**LiPocalin-Related protein (lpr-3), Caenorhabditis elegans [G5EEA2]**

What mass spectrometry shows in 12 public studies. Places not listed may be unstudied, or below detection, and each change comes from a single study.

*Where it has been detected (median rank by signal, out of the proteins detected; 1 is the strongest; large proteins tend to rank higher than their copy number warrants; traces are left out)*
* larva: no. 480 of 3300 (1 study)
* embryo: no. 650 of 1900 (1 study)
* L4 larva: no. 830 of 1700 (1 study)
* young adult: no. 2000 of 5200 (2 studies, 1800 to 2200)
* whole animal: no. 2800 of 5200 (2 studies, 2300 to 3200)
* whole organism: no. 2800 of 5200 (2 studies, 2600 to 3000)

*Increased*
* whole daf-2(e1370) mutant Caenorhabditis elegans larvae | L3 larvae (exiting dauer) vs dauer larvae | 220x (n=3)
* insoluble protein aggregates from Caenorhabditis elegans | day 6 vs day 0, wild type | quantified only in wt D6 (n=3)
* whole Caenorhabditis elegans worms | ufd-3 mutant vs wild type | 2.2x (n=3)

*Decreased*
* whole L1 larvae of Caenorhabditis elegans (wild type N2) | UV-B (60 mJ/cm2, 6 h) vs mock treatment | 93x (n=5)
* whole L1 larvae of Caenorhabditis elegans lin-52(n771) mutants | UV-B (60 mJ/cm2, 6 h) vs mock treatment | 79x (n=5)
* whole adult Caenorhabditis elegans worms fed E. coli HT115 | adult day 12 vs adult day 2, both control RNAi | 2.1x (n=5)
* 1-day-old adult Caenorhabditis elegans wild-type worms | cisplatin (300 ug/ml, 6 h) vs untreated | 13x (n=4)
* 1-day-old adult Caenorhabditis elegans sek-1 mutant worms | cisplatin (300 ug/ml, 6 h) vs untreated, in sek-1 mutants | 2.3x (n=4)